MYLK3 – Myosin light chain kinase 3 in Homo sapiens

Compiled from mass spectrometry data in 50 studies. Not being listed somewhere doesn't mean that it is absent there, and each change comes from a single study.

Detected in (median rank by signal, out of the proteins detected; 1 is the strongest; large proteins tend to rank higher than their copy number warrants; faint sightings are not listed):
- appendix — #140 of 2000 (1 study)
- right atrium — #430 of 5200 (2 studies, 360 to 510)
- left atrium — #470 of 5300 (1 study)
- left atrial appendage — #300 of 2200 (1 study)
- right atrial appendage — #660 of 3900 (1 study)
- anus — #710 of 2600 (1 study)
- left ventricle — #1000 of 5000 (5 studies, 510 to 1600)
- LPS141 cells — #1200 of 6600 (1 study)
- cardiac organoids — #1200 of 5200 (2 studies, 1100 to 1400)
- interventricular septum — #1300 of 5400 (1 study)
- myocardium — #990 of 2800 (1 study)
- heart — #1100 of 3500 (4 studies, 720 to 1600)
- skeletal muscle — #1100 of 3400 (4 studies, 810 to 2800)
- temporal lobe — #1200 of 3800 (1 study)
- right ventricle myocardium — #990 of 2600 (1 study)
- placenta — #980 of 2500 (1 study)
- heart left ventricle — #1100 of 3100 (5 studies, 650 to 1600)
- ovary — #970 of 2300 (1 study)
- endometrium — #1300 of 4000 (1 study)
- left ventricle myocardium — #1100 of 2700 (1 study)
- iPSC-derived cardiomyocytes — #1800 of 6000 (7 studies, 560 to 6600)
- SK-MEL-2 cells — #1900 of 6600 (1 study)
- cardiac microtissue — #1400 of 3300 (1 study)
- iPSC-derived cardioids — #1600 of 4600 (1 study)
- seminal vesicle — #1100 of 1800 (1 study)
- stem cell-derived cardiomyocyte aggregates — #1700 of 4000 (1 study)
- cerebellum — #1800 of 3900 (1 study)
- mitral valve — #1600 of 3000 (1 study)
- T-REx-293 cells — #2900 of 8900 (1 study)
- frontal cortex — #1800 of 3700 (1 study)
- parietal cortex — #2000 of 3700 (1 study)
- adrenal gland — #2500 of 5600 (2 studies, 1200 to 3800)
- iPSC-derived cardiac cells — #2900 of 6800 (1 study)
- dentate gyrus — #2500 of 4900 (1 study)
- mobilized peripheral blood CD34+ cells — #3600 of 8300 (1 study)
- soleus muscle — #2800 of 4700 (2 studies, 1800 to 3700)
- leukemic stem/progenitor cells — #4500 of 7800 (1 study)

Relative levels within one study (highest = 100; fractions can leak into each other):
- BV-173 cells cell surface 100
- MN-60 cells 100, TANOUE cells 79, P30-OHKUBO cells 79, LC4-1 cells 56, down to MOLT-16 cells 13

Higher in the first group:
- day 60 vs day 5 of maturation, wild type — human iPSC-derived cardiomyocytes — 14× (n=3)
- day 60 vs day 5 of maturation, cTnC D65A mutant — human iPSC-derived cardiomyocytes — 19× (n=3)
- day 15 of differentiation vs day 0, wild type — human LUHMES cells differentiated towards neurons in culture — 2.3× (n=3)
- EZH2 inhibitor vs DMSO — human OCI-Ly18 diffuse large B cell lymphoma cells — 1.8× (n=4)

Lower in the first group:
- JPH203 vs untreated — human MIA PaCa-2 pancreatic cancer cells — 1.3× (n=3)

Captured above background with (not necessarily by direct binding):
- FLAG-USP19 pull-down vs FLAG-MXRA8 pull-down — anti-FLAG pull-downs from human HEK293T cells — 3.6× (n=4)

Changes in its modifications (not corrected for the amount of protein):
- S355 phosphorylation (Q32MK0): advanced heart failure vs non-failing control — left ventricle myocardium of adult humans — 2.4× lower (n=8)